## cinA (Putative competence-damage inducible protein), Clostridioides difficile

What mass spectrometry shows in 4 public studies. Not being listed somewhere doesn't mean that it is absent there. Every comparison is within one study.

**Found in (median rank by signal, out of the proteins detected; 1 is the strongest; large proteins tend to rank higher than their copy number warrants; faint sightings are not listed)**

spores | no. 350 of 1100 (1 study)
cultured cells (Clostridioides difficile with Agathobacter rectalis) | no. 620 of 1700 (1 study)
cultured cells | no. 630 of 1600 (3 studies, 630 to 730)